**leuC, 3-isopropylmalate dehydratase large subunit in Zymomonas mobilis**

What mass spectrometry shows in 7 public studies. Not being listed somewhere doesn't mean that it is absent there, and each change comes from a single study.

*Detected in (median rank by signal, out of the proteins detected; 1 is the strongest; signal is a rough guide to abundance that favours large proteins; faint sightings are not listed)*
- cultured cells: #210 of 1500 (7 studies, 160 to 300)

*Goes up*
- extracellular fraction (culture supernatant) of Zymomonas mobilis ZM4 expressing Caulobacter crescentus glycosyl hydrolase GH3 | sucrose-adapted growth vs glucose growth | 1.7-fold (n=3)
- Zymomonas mobilis ZM4 cultures grown anaerobically | 100% hydrolysate vs minimal medium | 1.7-fold (n=3)

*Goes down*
- Zymomonas mobilis ZM4 cells grown in rich medium with glucose | aerobic vs anaerobic growth, rich medium, growth phase | 1.6-fold (n=3)
- Zymomonas mobilis ZM4 cells grown in rich medium with glucose | aerobic vs anaerobic growth, rich medium, stationary phase | 1.5-fold (n=3)
- Zymomonas mobilis ZM4 cells grown in minimal medium with glucose vs Zymomonas mobilis ZM4 cells grown in rich medium with glucose | minimal vs rich medium, anaerobic, growth phase | 1.6-fold (n=3)